# Triticum aestivum LOC123138290 – Glycine cleavage system H protein

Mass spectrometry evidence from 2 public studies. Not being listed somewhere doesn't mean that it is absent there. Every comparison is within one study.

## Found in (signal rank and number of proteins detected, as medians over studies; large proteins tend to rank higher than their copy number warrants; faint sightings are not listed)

  leaf [#830 of 4100 (1 study)]

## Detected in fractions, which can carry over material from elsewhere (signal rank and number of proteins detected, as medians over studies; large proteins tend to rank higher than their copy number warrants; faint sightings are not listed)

  leaf, chloroplasts [#140 of 550 (1 study)]

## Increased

  drought (20% PEG-6000, 8 days) vs control [leaves of hydroponically grown wheat seedlings (cultivar Leningradskaya 6)]: 1.4× (n=3)